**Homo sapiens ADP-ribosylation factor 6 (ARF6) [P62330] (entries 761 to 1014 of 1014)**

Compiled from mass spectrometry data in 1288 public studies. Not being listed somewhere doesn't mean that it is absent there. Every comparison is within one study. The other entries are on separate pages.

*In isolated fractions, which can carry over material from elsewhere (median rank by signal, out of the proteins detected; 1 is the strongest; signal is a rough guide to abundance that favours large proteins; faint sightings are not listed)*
  regulatory T cells, extracellular vesicles: #140 of 840 (1 study)
  PANC-1 cells, extracellular vesicles: #260 of 2500 (1 study)
  virions (Zaire ebolavirus with Homo sapiens): #300 of 3300 (1 study)
  U2OS cells, mitochondrial membranes: #310 of 3600 (1 study)
  A549 cells, late endosomes (Homo sapiens with Influenza A virus): #480 of 7200 (1 study)
  virions (Human betaherpesvirus 5 with Homo sapiens): #300 of 2800 (1 study)
  HPDE6-C7 cells, cell-derived extracellular matrix: #140 of 570 (1 study)
  brain, extracellular matrix: #200 of 1200 (1 study)
  CD4+ T cells, extracellular vesicles: #180 of 1000 (1 study)
  trophectoderm stem cells, extracellular vesicles: #290 of 2300 (1 study)
  AMO-1 cells, cell surface: #380 of 3400 (1 study)
  brain white matter, myelin: #450 of 4600 (1 study)
  HCT116 cells, membranes: #430 of 3800 (1 study)
  brain microvascular endothelial cells, extracellular vesicles (Homo sapiens with Escherichia coli): #240 of 1200 (1 study)
  IMR-90 cells, soluble fraction: #600 of 7100 (1 study)
  amniotic fluid, extracellular vesicles: #420 of 3400 (3 studies, 170 to 590)
  ARPE-19 cells, extracellular vesicles: #300 of 1700 (1 study)
  ARPE-19 cells, early endosomes: #370 of 2600 (1 study)
  MCF7 cells, extracellular vesicles: #190 of 640 (2 studies, 100 to 270)
  U2OS cells, mitochondria-enriched membranes: #490 of 3900 (1 study)
  MCF7 cells, membrane and organelle fraction: #340 of 1800 (1 study)
  IMR-5 cells, plasma membrane: #540 of 4500 (1 study)
  urine, extracellular vesicles: #230 of 790 (5 studies, 140 to 590)
  MM.1S cells, cell surface: #460 of 2900 (1 study)
  SK-OV-3 cells, extracellular vesicles: #300 of 1200 (1 study)
  SHEP21N cells, membranes: #490 of 3200 (1 study)
  LNCaP cells, extracellular vesicles: #540 of 3800 (1 study)
  16HBE14o- cells, extracellular vesicles: #300 of 1200 (1 study)
  engineered vascular tissue, ECM-enriched extract (guanidine): #770 of 7800 (1 study)
  HT-1197 cells, amyloid fraction: #340 of 1500 (1 study)
  BEAS-2B cells, cytoplasm: #550 of 3800 (1 study)
  OVCAR-8 cells, cell surface: #320 of 1300 (1 study)
  MDA-MB-231 cells, nucleus: #620 of 4600 (1 study)
  PLB-985 cells, extracellular vesicles: #360 of 1500 (1 study)
  brain microvascular endothelial cells, extracellular vesicles: #370 of 1500 (1 study)
  engineered vascular tissue, soluble extract: #850 of 8100 (1 study)
  OMM2.5 cells, extracellular vesicles: #390 of 1600 (1 study)
  K562 cells, mitochondria insoluble fraction: #500 of 2700 (1 study)
  P493-6 cells, membranes: #510 of 2700 (1 study)
  HT-29 cells, extracellular vesicles: #470 of 2300 (1 study)
  PLB-985 cells, extracellular vesicles (Homo sapiens with Aspergillus fumigatus): #390 of 1500 (1 study)
  DOK cells, migrasomes: #470 of 2300 (1 study)
  HEK293F cells, microsomes: #590 of 3500 (1 study)
  NLF cells, plasma membrane: #660 of 4300 (1 study)
  iPSC-derived cardiac fibroblast matrix, decellularized extracellular matrix: #780 of 5700 (1 study)
  NB-EBC1 cells, plasma membrane: #740 of 5000 (1 study)
  PC-3 cells, extracellular vesicles: #520 of 2300 (2 studies, 190 to 850)
  Jurkat cells, extracellular vesicles: #700 of 4100 (2 studies, 350 to 1000)
  LAPC-4 cells, extracellular vesicles: #820 of 5600 (1 study)
  frontal cortex, sarkosyl-insoluble fraction: #510 of 2100 (1 study)
  BEAS-2B cells, nucleus: #680 of 3600 (1 study)
  kidney tubulointerstitium, extracellular matrix-enriched fraction: #460 of 1500 (1 study)
  HEK293 cells, mitochondria: #870 of 5600 (2 studies, 670 to 1100)
  foreskin fibroblasts, cytoplasm: #930 of 5900 (1 study)
  NBL-S cells, plasma membrane: #850 of 4800 (1 study)
  Expi293F cells, extracellular vesicles: #660 of 2900 (1 study)
  HEK293T cells, extracellular vesicles: #690 of 3100 (2 studies, 620 to 760)
  SH-SY5Y cells, plasma membrane: #880 of 4600 (1 study)
  Caco-2 cells, membranes: #680 of 2600 (1 study)
  nasal epithelial cells, mucus: #850 of 4000 (1 study)
  lung, soluble fraction: #650 of 2300 (1 study)
  liver, low-speed pellet: #820 of 3600 (1 study)
  angular gyrus, sarkosyl-insoluble fraction: #1200 of 7500 (1 study)
  Kelly cells, plasma membrane: #800 of 3400 (1 study)
  MDA-MB-231 cells, cytosol: #900 of 4200 (1 study)
  cerebral cortex, microvessels: #1100 of 6100 (1 study)
  IMR-90 cells, insoluble fraction: #1200 of 7300 (1 study)
  induced pluripotent stem cells, mitochondria-enriched membranes: #850 of 3300 (1 study)
  neuroblastoma xenograft, plasma membrane: #970 of 4300 (1 study)
  SK-N-BE(2)-C cells, plasma membrane: #1000 of 4900 (1 study)
  HEK293T cells, mitochondria: #800 of 2900 (1 study)
  HCT116 cells, mitochondria: #790 of 2700 (1 study)
  bronchial epithelial cells, mucus: #990 of 4000 (1 study)
  ASC52telo cells, extracellular vesicles: #980 of 3700 (1 study)
  16HBE14o- cells, microvesicles: #990 of 3800 (1 study)
  liver, microsomes: #1000 of 3800 (1 study)
  angular gyrus, Sarkosyl-soluble fraction: #1100 of 4000 (1 study)
  retinal pigment epithelium, mitochondria-enriched fraction: #1100 of 4100 (1 study)
  HEK293F cells, cytoplasm: #1400 of 5700 (1 study)
  spinal cord, synaptoneurosomes: #1400 of 5500 (1 study)
  metastatic melanoma tissue, extracellular vesicles: #1500 of 6000 (1 study)
  fibroblasts, organelles: #1700 of 6700 (1 study)
  fibroblasts, organelles (Homo sapiens with Murine respirovirus): #1800 of 6700 (1 study)

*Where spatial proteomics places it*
  plasma membrane: MRC-5 cells, HFFF2 cells, U2OS cells, HEK293 cells, iNeurons, CFBE41o- cells

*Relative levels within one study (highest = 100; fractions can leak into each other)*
  hCMEC/D3 cells plasma membrane 100, hCMEC/D3 cells crude membranes 65, HBMEC/ciB cells plasma membrane 35, HBMEC/ciB cells crude membranes 27
  SUM185PE cells 100, MDA-MB-231 cells 90, BT-549 cells 81, HCC1937 cells 79, down to HCC2157 cells 48
  hepatocytes 100, Kupffer cells 25, liver sinusoidal endothelial cells 12, hepatic stellate cells 7
  foreskin fibroblasts 100, induced pluripotent stem cells 42, embryoid bodies 36
  RKO cells 100, induced pluripotent stem cells 56, HT-29 cells 34
  foreskin fibroblasts 100, embryoid bodies 56, embryonic stem cells 56
  embryoid bodies 100, foreskin fibroblasts 98, embryonic stem cells 52
  ACHN cells 100, Caki-2 cells 97, A-498 cells 83, Caki-1 cells 58, down to ECRF24 cells 28
  MOLM-13 cells 100, KG-1a cells 99, ML-2 cells 97, MV4-11 cells 90, down to SKM-1 cells 30
  SH-4 cells 100, SK-MEL-1 cells 99, RPMI-7951 cells 90, A375 cells 48, down to G-361 cells 37
  TALL-104 cells 100, CCRF-HSB-2 cells 58, NALM-16 cells 52, MOLT-13 cells 51, down to A3 cells 30
  foreskin fibroblasts 100, 2102Ep cells 23, embryonic stem cells 20
  fractions of trophectoderm stem cells: extracellular vesicles 100, whole 14, nanovesicles 11
  RPE1 cells 100, HCT116 cells 100, U2OS cells 94, HEK293T cells 53
  SNU-387 cells 100, HLF cells 79, HLE cells 63, HuH-1 cells 61, down to SNU-182 cells 21
  MCF7 cells 100, NCI-H1975 cells 80, NCI-H2030 cells 65, SK-MEL-147 cells 62, down to K562 cells 27
  Panc 10.05 cells 100, SW1990 cells 76, HPAC cells 70, MIA PaCa-2 cells 61, down to PANC-1 cells 26
  SNU-387 cells 100, HLF cells 78, HLE cells 63, HuH-1 cells 61, down to SNU-182 cells 21
  GIN31 cells 100, GIN8 cells 56, GIN28 cells 44, astrocytes 42
  SK-OV-3 cells 100, JHOC-5 cells 87, ES-2 cells 57, NIH:OVCAR-3 cells 48, down to OVSAHO cells 35
  fractions of DiFi cells: extracellular vesicles 100, heavy extracellular vesicles 32
  NOMO-1 cells 100, MOLM-16 cells 66, K562 cells 47
  fractions of MDA-MB-231 cells: motile vesicles 100, blebbisomes 80, small extracellular vesicles 57, large extracellular vesicles 48

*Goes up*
  NS1 G184R vs NS1 G184 virus (F103/M106 background), in human A549 cells: 1.6-fold (n=6)
  NS1 G184R vs NS1 G184 virus (dsRNA-binding mutant, F103/M106 background), in human A549 cells: 1.5-fold (n=6)
  EBV infection (7 days) vs uninfected, in primary B cells isolated from human peripheral blood and cultured: 1.3-fold (n=3)
  EBV infection (14 days) vs uninfected, in primary B cells isolated from human peripheral blood and cultured: 1.3-fold (n=3)
  RS-35d (20 µM, 24 h) vs DMSO vehicle, in human BxPC-3 pancreatic ductal adenocarcinoma cells: 1.6-fold (n=3)
  SARS-CoV-2 infection (24 h) vs mock, in human Calu-3 cells: 1.5-fold (n=3)
  TWS119 (7 µmol/L) vs DMSO, in chronically stimulated human primary CD8+ T cells expanded in culture: 1.5-fold (n=3)
  day 70 vs day 0 of differentiation, in human cerebral organoids derived from stem cells: 1.4-fold (n=4)
  day 120 vs day 0 of differentiation, in human cerebral organoids derived from stem cells: 1.5-fold (n=4)
  cortical organoids (IDMA medium) vs undifferentiated iPSCs, in 10-week cortical organoids differentiated from human induced pluripotent stem cells vs human induced pluripotent stem cells (UCLiOO017-A-1 line): 1.8-fold (n=3)
  cortical organoids (BrainPhys medium) vs undifferentiated iPSCs, in 10-week cortical organoids differentiated from human induced pluripotent stem cells vs human induced pluripotent stem cells (UCLiOO017-A-1 line): 3.1-fold (n=3)
  120 days of differentiation vs undifferentiated stem cells, in human neocortex-derived neuroepithelial stem cell cultures: 2-fold (n=2)
  embryoid body differentiation vs undifferentiated stem cells, in embryoid bodies differentiated from human HS980 embryonic stem cells vs human HS980 embryonic stem cells: 1.9-fold (n=3)
  MRPS31 knockout vs wild type, in human HEK293 cells: 5.2-fold (n=4)
  MG132 vs DMSO in complete medium, in human HEK293T cells: 1.6-fold (n=4)
  MG132 vs DMSO in cysteine-free medium, in human HEK293T cells: 2.1-fold (n=4)
  MLN4924 vs DMSO in cysteine-free medium, in human HEK293T cells: 2.3-fold (n=4)
  day 12 of hepatogenic differentiation vs day 0 undifferentiated, in human induced pluripotent stem cells undergoing hepatogenic differentiation: 2.4-fold (n=4)
  day 20 of HC3X differentiation vs day 0 undifferentiated, in human induced pluripotent stem cells undergoing hepatogenic differentiation: 2.3-fold (n=4)
  vaccinia virus 8 h vs 18 h mock, in human HFFF-TERT fibroblasts: 1.5-fold (n=3)
  MG132 (from 2 h after infection) vs no MG132, in vaccinia virus infection at 12 h, in human HFFF-TERT fibroblasts: 1.4-fold (n=3)
  narciclasine (24 h) vs DMSO, in human HMC3 microglial cells: 1.6-fold (n=3)
  Ngn2-induced neurons (18 days) vs hiPSCs, in human hiPSC-derived Ngn2-induced neurons vs human hiPSCs: 2.1-fold (n=2)
  day 40 neurons vs undifferentiated iPSCs, in human iPSC-derived NGN2-induced glial-free excitatory neurons (igNeurons) differentiated from iPSCs: 3.2-fold (n=3)
  day 7 of neuronal induction vs undifferentiated iPSCs, in human iPSC-derived cells carrying doxycycline-inducible NGN2, cultured feeder-free: 1.8-fold (n=3)
  day 14 of neuronal induction vs undifferentiated iPSCs, in human iPSC-derived cells carrying doxycycline-inducible NGN2, cultured feeder-free: 1.9-fold (n=3)
  day 17 of differentiation vs day 0, in human induced pluripotent stem cells differentiated into keratinocytes in culture: 3-fold (n=5)
  day 14 of neuronal differentiation vs undifferentiated iPSCs, in human KOLF2.1J iPSCs differentiated into neurons in culture: 1.5-fold (n=5)
  day 5 vs day 0 of doxycycline-induced NGN3 differentiation, in human NGN3-inducible iPSC-derived neurons (NGN3m line) differentiated in culture: 2-fold (n=3)
  day 5 vs day 3 of doxycycline-induced NGN3 differentiation, in human NGN3-inducible iPSC-derived neurons (NGN3m line) differentiated in culture: 1.6-fold (n=3)
  day 13 of differentiation vs day 0 iPSCs, in human Ff-I01 iPSCs differentiated into hepatocyte-like cells in 2D culture: 1.7-fold (n=3)
  day 17 of differentiation vs day 0 iPSCs, in human Ff-I01 iPSCs differentiated into hepatocyte-like cells in 2D culture: 3.1-fold (n=2)
  day 21 of differentiation vs day 0 iPSCs, in human Ff-I01 iPSCs differentiated into hepatocyte-like cells in 2D culture: 2.4-fold (n=3)
  apical-out suspension culture vs Matrigel culture, both in differentiation medium for 6 days, in human jejunal enteroids derived from adult stem cells: 1.5-fold (n=4)
  heat shock (1 h recovery) vs mock shock, in NP-40-soluble proteins of human K562 cells: 1.3-fold (n=3)
  MYLIP knockdown vs non-targeting control, in lysosomes isolated by Lyso-IP from human K562 CRISPRi cells (total lysosomal extract): 1.3-fold (n=3)
  imatinib-resistant ImR vs parental K562, both drug-free, in human K562 chronic myeloid leukemia cells and their imatinib-resistant derivative ImR: 1.4-fold (n=4)
  10 nM R1881 vs ethanol vehicle, in human LNCaP cells grown in charcoal-stripped serum medium: 1.5-fold (n=3)
  day 15 of differentiation vs day 0, wild type, in human LUHMES cells differentiated towards neurons in culture: 1.7-fold (n=3)
  CL1-5 cell line vs CL1-0 cell line, in membrane proteins from human lung adenocarcinoma cell lines: 3.8-fold (n=3)
  dexamethasone plus spironolactone 10 µM vs solvent control, in human MM1.S multiple myeloma cells: 1.6-fold (n=4)
  radioresistant OE33R vs parental radiosensitive OE33P, in human OE33 oesophageal adenocarcinoma cells: 1.5-fold (n=4)
  day 59 duct-like organoids vs day 13 pancreatic progenitors, in pancreatic cells differentiated in vitro from human embryonic stem cell line HUES8: 1.9-fold (n=3)
  long-term zinc treatment vs untreated, in human PC-3 prostate cancer cells: 1.6-fold (n=3)
  day 18 vs day 0 of neuronal induction, 3D culture, in human ReNcell neural stem cells differentiated into neurons: 1.5-fold (n=2)
  formic acid vs water resuspension of the pellet, in proteinase K-resistant amyloid-enriched pellet from human RT4 bladder cancer cells: 9.6-fold (n=3)
  retinoic acid in 10% FBS for 6 days vs undifferentiated, in human SH-SY5Y neuroblastoma cells: 1.6-fold (n=3)
  retinoic acid in 3% FBS for 6 days vs undifferentiated, in human SH-SY5Y neuroblastoma cells: 1.7-fold (n=3)
  VZV infection (48 h) vs uninfected, in human SK-N-BE2 neuroblastoma cells: 1.5-fold (n=12)
  hypoxia vs normoxia, both at pH 6.4, in human SW1222 colorectal cancer cells: 2.1-fold (n=3)
  SW620 vs SW480 cells, in human SW620 colorectal adenocarcinoma cells vs human SW480 colorectal adenocarcinoma cells: 1.4-fold (n=3)
  20 nm ammonium gold nanoparticles (15 µg/mL, 24 h) vs untreated, in undifferentiated human THP-1 monocytic cells: 1.7-fold (n=3)
  TNF plus cycloheximide (4 h) vs before treatment, in culture supernatant of human THP-1 cells: 2.3-fold (n=4)
  U266 EVs vs MM.1s EVs, in extracellular vesicles from human U266 multiple myeloma cells vs extracellular vesicles from human MM.1s multiple myeloma cells: 3.9-fold (n=3)
  aging vs control, in human WI-38 fibroblast cells: 2.2-fold

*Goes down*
  22Rv1 prostate cancer cells vs benign RWPE-1 cells, both in MEM, in human 22Rv1 prostate cancer cells vs human RWPE-1 benign prostate epithelial cells: 2.6-fold (n=3)
  CR-1-31-B (10 nM, 36 h) vs DMSO, in human A375 melanoma cells: 1.8-fold (n=4)
  CR-1-31-B (10 nM, 36 h) vs DMSO, in BRAF-inhibitor-resistant human A375R melanoma cells selected with PLX4032: 1.5-fold (n=4)
  adipogenic differentiation (14 days) vs undifferentiated, in human bone marrow-derived mesenchymal stromal cells expanded in culture: 2.1-fold (n=5)
  bone marrow (immature) reticulocytes vs circulating reticulocytes, in human bone marrow reticulocytes vs human circulating reticulocytes isolated from peripheral blood: quantified only in circulating reticulocytes (n=4)
  colon tumour vs non-tumour mucosa, in extracellular vesicles isolated from the interstitium of human colon tissue: 2.4-fold (n=10)
  colorectal cancer vs adenoma, in colorectal carcinoma tissue vs colorectal adenoma tissue: 1.6-fold (n=30)
  OX40L overexpression vs wild type, in human HEK293T cells: 2.4-fold (n=4)
  15 µM BI8626 (24 h) vs DMSO vehicle, in human HEK293T cells: quantified only in DMSO control (n=4)
  25 µM mitragynine (24 h) vs DMSO vehicle, in human HT-29 colorectal adenocarcinoma cells: 2.1-fold (n=5)
  50 µM mitragynine (24 h) vs DMSO vehicle, in human HT-29 colorectal adenocarcinoma cells: 1.8-fold (n=5)
  iPSC 201B7 vs parental dermal fibroblasts, in human induced pluripotent stem cells 201B7 vs human dermal fibroblasts HDF1388 in culture: 3.1-fold (n=3)
  passage 0 vs day 17 of differentiation, in human induced pluripotent stem cells differentiated into keratinocytes in culture: 1.6-fold (n=5)
  day 4 of differentiation vs day 0 iPSCs, in human Ff-I01 iPSCs differentiated into hepatocyte-like cells in 2D culture: 1.4-fold (n=2)
  day 7 of differentiation vs day 0 iPSCs, in human Ff-I01 iPSCs differentiated into hepatocyte-like cells in 2D culture: 1.3-fold (n=3)
  ATP6V1E1 knockdown vs non-targeting control, in lysosomes isolated by Lyso-IP from human K562 CRISPRi cells (total lysosomal extract): 1.7-fold (n=3)
  differentiation day 4 (96 h) vs proliferating myoblasts (day -1), in immortalized human KM155C25 skeletal muscle satellite cells: 1.5-fold (n=3)
  hepatocellular carcinoma tumor vs adjacent non-tumor tissue, in liver tissue from patients with hepatocellular carcinoma: 1.9-fold (n=124)
  hepatocellular carcinoma tumor vs matched adjacent non-tumor tissue, in liver tissue of hepatocellular carcinoma patients: 3.1-fold (n=8)
  severe alcohol-related hepatitis vs alcohol-related cirrhosis, in RIPA-insoluble protein fraction of human liver tissue: 2.2-fold (n=11)
  co-culture with neural progenitor cells vs spheroids alone, in human MCF-7 breast cancer cells FACS-sorted from 3D spheroids: 1.5-fold (n=4)
  100 nM crenolanib vs DMSO control, in extracellular vesicles secreted by human MOLM-14 acute myeloid leukemia cells: 1.5-fold (n=3)
  10 nM crenolanib plus 50 nM HPI-1 vs DMSO control, in extracellular vesicles secreted by human MOLM-14 acute myeloid leukemia cells: 1.4-fold (n=3)
  IGF1 supplementation vs none, day 8 of differentiation, in primary human myotubes differentiated in culture from skeletal muscle myoblasts in serum-free medium: 1.5-fold (n=4)
  IGF1 supplementation vs none, day 9 of differentiation, in primary human myotubes differentiated in culture from skeletal muscle myoblasts in serum-free medium: 1.7-fold (n=4)
  IGF1 supplementation vs none, day 10 of differentiation, in primary human myotubes differentiated in culture from skeletal muscle myoblasts in serum-free medium: 1.7-fold (n=4)
  sotorasib (5 days) vs DMSO, in human pancreatic ductal adenocarcinoma cells: 1.7-fold (n=3)
  signet ring carcinoma cells vs non-cancerous epithelial cells, in laser-microdissected cells from formalin-fixed prostate tissue of a patient with signet ring cell carcinoma: 1.6-fold (n=3)
  50 nM IMP1088 for 18 h vs DMSO, in membrane protein fraction (Triton X-114 detergent phase) of human SHEP21N neuroblastoma cells: 2-fold (n=3)
  500 nM decitabine vs untreated, in human SKOV3-IP1 ovarian cancer cells: 1.8-fold (n=3)
  MVA infection with cytosine arabinoside (12 h) vs mock-infected (12 h), in PMA-differentiated human THP-1 macrophages: 1.4-fold (n=2)
  reconditioning with whole blood vs decellularized, in tissue-engineered human veins: 1.6-fold (n=15)

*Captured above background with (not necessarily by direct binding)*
  CAR-BirA BioID vs control construct, in streptavidin pull-downs from human 16HBE bronchial epithelial cells: 5.7-fold (n=4)
  wild-type KRAS PhastID pull-down vs no-bait control, in PhastID proximity-labeling streptavidin pull-downs from human A549 cells: quantified only in KRAS WT bait (n=3)
  KRAS G12C PhastID pull-down vs no-bait control, in PhastID proximity-labeling streptavidin pull-downs from human A549 cells: quantified only in KRAS G12C bait (n=3)
  KRAS G12D PhastID pull-down vs no-bait control, in PhastID proximity-labeling streptavidin pull-downs from human A549 cells: quantified only in KRAS G12D bait (n=3)
  KRAS G12V PhastID pull-down vs no-bait control, in PhastID proximity-labeling streptavidin pull-downs from human A549 cells: quantified only in KRAS G12V bait (n=3)
  CD9-TurboID vs cytosolic TurboID, 30 min biotin, in streptavidin pull-downs of biotinylated proteins from CD9-knockout human A549 lung epithelial cells: 3-fold (n=3)
  CD9-TurboID vs cytosolic TurboID, 60 min biotin, in streptavidin pull-downs of biotinylated proteins from CD9-knockout human A549 lung epithelial cells: quantified only in CD9 uninfected 60 min (n=3)
  FLAG-PLIN5 pull-down vs FLAG-β-Gal pull-down, in anti-FLAG pull-downs from human AC16 cardiomyocytes: 2.8-fold (n=3)
  Kir2.1 wild-type BioID vs transmembrane control BioID, in BirA*-FLAG bait BioID streptavidin pull-downs from human Flp-In T-REx 293 cells: quantified only in Kir2.1 WT (n=3)
  Kir2.1 Δ314-315 mutant BioID vs transmembrane control BioID, in BirA*-FLAG bait BioID streptavidin pull-downs from human Flp-In T-REx 293 cells: quantified only in Kir2.1 mutant (n=3)
  LYN-miniTurbo pull-down vs GFP-miniTurbo, both DMSO, in streptavidin pull-downs of miniTurbo proximity labelling in human Flp-In T-REx 293 cells: 5.6-fold (n=3)
  AIFM1-HA pull-down vs mock, in anti-HA pull-downs from human HEK293T AIFM1 knockout cells: quantified only in AIFM1-HA (n=4)
  RPL28-9xFLAG pull-down vs parental HEK293T pull-down, in anti-FLAG pull-downs from human HEK293T cells: quantified only in RPL28 bait (n=4)
  MFN2 pull-down vs IgG control pull-down, in wild-type cells, in anti-MFN2 immunoprecipitations from human MShef11 embryonic stem cells vs anti-IgG control immunoprecipitations from human MShef11 embryonic stem cells: 2.1-fold (n=3)
  EVI1 IP vs IgG IP, in 4x PLASS control cells, in anti-EVI1 immunoprecipitates from nuclear lysates of human MUTZ3 cells vs IgG control immunoprecipitates from nuclear lysates of human MUTZ3 cells: quantified only in EVI1 IP PLASS (n=3)
  EVI1 IP vs IgG IP, in 4x PLDLS cells, in anti-EVI1 immunoprecipitates from nuclear lysates of human MUTZ3 cells vs IgG control immunoprecipitates from nuclear lysates of human MUTZ3 cells: quantified only in EVI1 IP PLDLS (n=3)
  GFP-VPS4a pull-down vs GFP control pull-down, in anti-GFP pull-downs from human U2OS cells: 4.1-fold (n=3)

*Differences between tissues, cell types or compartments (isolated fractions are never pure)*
  embryonal carcinoma cells vs foreskin fibroblasts, in Homo sapiens: 4.1-fold lower (n=3)
  late vs early endosomes, infected without amphotericin B, in Homo sapiens A549 cells: 1.8-fold lower (n=3)
  primary adipocytes vs stromal vascular fraction, in Homo sapiens: 1.5-fold lower (n=7)
  density fraction 4 (endo-lysosomal-enriched EVs) vs fraction 1 (plasma membrane-enriched EVs), in extracellular vesicles isolated by density gradient from postmortem brain tissue of individuals with Alzheimer's disease: 2.1-fold higher (n=8)
  density fraction 8 vs fraction 1, in extracellular vesicles isolated by density gradient from postmortem brain tissue of individuals with Alzheimer's disease: 2-fold higher (n=5)
  immune-enriched vs tumor-enriched cellular neighborhood, in archival FFPE triple-negative breast cancer tissue, laser-microdissected cellular neighborhoods: 2.4-fold higher (n=4)
  P1 subpopulation vs unfractionated bulk sEVs, in Homo sapiens cardiac progenitor cells extracellular vesicles: 1.7-fold higher (n=4)
  nucleus vs cytosol, resting cells, in Homo sapiens CD4+ T cells: 3.4-fold lower (n=3)
  membrane/organelle fraction vs cytosol, resting cells, in Homo sapiens CD4+ T cells: 1.3-fold lower (n=3)
  cultured fibroblasts vs cultured keratinocytes, in Homo sapiens: 2.1-fold higher (n=5)
  exomeres vs extracellular vesicle pellet, 2D culture, in conditioned medium of human DiFi colorectal cancer cells: quantified only in EV pellet 2D (n=3)
  supermeres vs extracellular vesicle pellet, 2D culture, in conditioned medium of human DiFi colorectal cancer cells: quantified only in EV pellet 2D (n=3)
  exomeres vs extracellular vesicle pellet, 3D culture, in conditioned medium of human DiFi colorectal cancer cells: quantified only in EV pellet 3D (n=3)
  supermeres vs extracellular vesicle pellet, 3D culture, in conditioned medium of human DiFi colorectal cancer cells: quantified only in EV pellet 3D (n=3)
  non-vesicular fraction vs small EVs, in conditioned medium of human DiFi colorectal cancer cells grown in a 3D hollow-fiber bioreactor: quantified only in Small EVs (n=4)
  embryonic stem cells vs foreskin fibroblasts, in Homo sapiens: 4.5-fold lower (n=3)
  fibroblasts vs embryonic stem cells, in Homo sapiens: 2.6-fold higher (n=3)
  fibroblasts vs iPSCs, in Homo sapiens: 2.4-fold higher (n=3)
  foreskin fibroblasts vs H9 embryonic stem cells, in Homo sapiens: 1.8-fold higher (n=3)
  foreskin fibroblasts vs HS980 embryonic stem cells, in Homo sapiens: 1.8-fold higher (n=3)
  nuclear vs cytoplasmic fraction, mock-infected, in Homo sapiens foreskin fibroblasts: 1.9-fold lower (n=3)
  HBMEC/ciB vs hCMEC/D3 plasma membrane, in Homo sapiens plasma membrane: 2.6-fold lower (n=3)
  nuclear fraction vs cytoplasmic fraction, in Homo sapiens HEK293F cells: 2.7-fold lower (n=4)
  hepatic stellate cells vs hepatocytes, in Homo sapiens: 13-fold lower (n=3)
  liver sinusoidal endothelial cells vs hepatocytes, in Homo sapiens: 8.1-fold lower (n=3)
  MCF-7 vs HEK293 cells, in Homo sapiens: 2.9-fold higher (n=3)
  MoVes vs small EVs, in extracellular vesicles from human MDA-MB-231 breast cancer cells: 1.8-fold higher (n=3)
  islets vs exocrine tissue, non-pregnant, in Homo sapiens: 2-fold lower (n=6)
  RKO cells vs iPSCs, in Homo sapiens: 1.8-fold higher (n=3)
  skull vs pelvis, in Homo sapiens: 1.6-fold lower (n=15)
  subacromial bursa vs supraspinatus tendon, in Homo sapiens: 1.6-fold lower (n=7)
  small extracellular vesicles vs cell lysate, in human SW480 colorectal cancer cells: 12-fold higher (n=3)
  large extracellular vesicles vs cell lysate, in human SW480 colorectal cancer cells: 14-fold higher (n=3)
  small membrane-bound remnants vs cell lysate, in human SW480 colorectal cancer cells: 6.9-fold higher (n=3)
  small extracellular vesicles vs cell lysate, in human SW620 colorectal cancer cells: 17-fold higher (n=3)
  large extracellular vesicles vs cell lysate, in human SW620 colorectal cancer cells: 19-fold higher (n=3)
  small membrane-bound remnants vs cell lysate, in human SW620 colorectal cancer cells: 12-fold higher (n=3)
  fibroblast-like synoviocytes vs mesenchymal stromal cells, in Homo sapiens: 1.5-fold higher (n=5)
  extracellular vesicles vs whole cell lysate, in Homo sapiens trophectoderm stem cells: 7.7-fold higher (n=6)

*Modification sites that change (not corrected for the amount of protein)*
  K7 acetylation (P62330): HDAC3 knockout with catalytically inactive HDAC3 vs wild type, in human HAP1 cells: 1.3-fold lower (n=3)
  S38 phosphorylation (P62330): 10% serum (10 min) vs untreated, in human BT-474 cells: 1.9-fold lower (n=4)
  S38 phosphorylation (P62330): 10% serum (10 min) vs untreated, in human cardiac myocytes (HCM) in culture: 2.4-fold lower (n=4)
  T41 phosphorylation (P62330): 30 min anti-IgM stimulation vs unstimulated, both with DMSO solvent, in human BL-2 Burkitt lymphoma cells: 1.7-fold higher (n=2)